DG 35:3

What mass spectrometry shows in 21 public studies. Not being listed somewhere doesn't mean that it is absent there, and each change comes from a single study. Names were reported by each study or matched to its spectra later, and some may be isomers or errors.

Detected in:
• blood plasma (Homo sapiens); 2 studies
• Huh-7 Lok cells (Homo sapiens); 2 studies
• kidney (Mus musculus); 2 studies
• sciatic nerve (Mus musculus); 2 studies
• blood plasma (Mus musculus); 2 studies
• liver (Mus musculus); 2 studies
• skeletal muscle (Mus musculus); 2 studies
• eggs (Aedes albopictus); 1 study
• Huh7 cells (Homo sapiens); 1 study
• skeletal muscle (Homo sapiens); 1 study
• muscle (Homo sapiens); 1 study
• liver (Homo sapiens); 1 study
• Hep3B cells (Homo sapiens); 1 study
• retina (Mus musculus); 1 study
• dorsal root ganglion (Mus musculus); 1 study
• epididymal adipose tissue (Mus musculus); 1 study
• cecum (Mus musculus); 1 study
• cecum (Mus musculus with Bacteroides thetaiotaomicron); 1 study
• ear skin (Mus musculus); 1 study
• inguinal adipose tissue (Mus musculus); 1 study
• perigonadal adipose tissue (Mus musculus); 1 study
• blood plasma (Rattus norvegicus); 1 study
• supraspinatus muscle (Rattus norvegicus); 1 study
• colon (Rattus norvegicus); 1 study
• intestinal neoplasm (Rattus norvegicus); 1 study
• liver (Rattus norvegicus); 1 study

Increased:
• blood plasma of mice | db/db diabetic vs db/m control | 4.1-fold (n=5)
• dorsal root ganglia of male C57BL/6 mice | high-fat diet vs control diet, at 16 weeks | 5.8-fold (n=10)
• dorsal root ganglia of male C57BL/6 mice | high-fat diet vs control diet, at 24 weeks | 7.3-fold (n=10)
• sciatic nerve of mice | db/db diabetic vs db/m control | 2.9-fold (n=10)

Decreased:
• blood plasma of male C57BL/6 mice | high-fat diet vs control diet, at 16 weeks | 1.6-fold (n=10)
• dorsal root ganglia of male C57BL/6 mice | diet reversal to 10% fat vs continued high-fat diet, at 24 weeks | 6.4-fold (n=10)
• dorsal root ganglia of male C57BL/6 mice | diet reversal to 10% fat vs continued high-fat diet, both with streptozotocin, at 24 weeks | 3.3-fold (n=10)
• ear skin of mice at 10 weeks of age | Spade vs wild type at 10 weeks | 1.9-fold (n=3)
• liver of male C57BL/6J mice | aged (112 weeks) vs young (8 weeks) | 2.6-fold (n=5)